AKT1, RAC-alpha serine/threonine-protein kinase in Bos taurus [Q01314]

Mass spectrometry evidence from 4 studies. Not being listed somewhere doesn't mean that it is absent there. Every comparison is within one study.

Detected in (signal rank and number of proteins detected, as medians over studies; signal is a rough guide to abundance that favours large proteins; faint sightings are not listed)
* myoblasts	#2000 of 4800 (1 study)
* MDBK cells	#1900 of 3100 (1 study)
* MDBK cells (Bos taurus with Caprine alphaherpesvirus 1)	#1900 of 3100 (1 study)
* anterior pituitary	#2100 of 3800 (1 study)
* testis	#2900 of 4400 (1 study)